Oryctolagus cuniculus G1SYJ4 (2-phospho-D-glycerate hydro-lyase)

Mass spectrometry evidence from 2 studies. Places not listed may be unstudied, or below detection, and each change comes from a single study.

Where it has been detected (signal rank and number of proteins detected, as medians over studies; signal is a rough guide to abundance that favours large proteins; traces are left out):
- heart left ventricle: rank 110 of 4300 (1 study)
- liver (Oryctolagus cuniculus with Rabbit haemorrhagic disease virus): rank 130 of 1200 (1 study)
- liver: rank 150 of 1100 (1 study)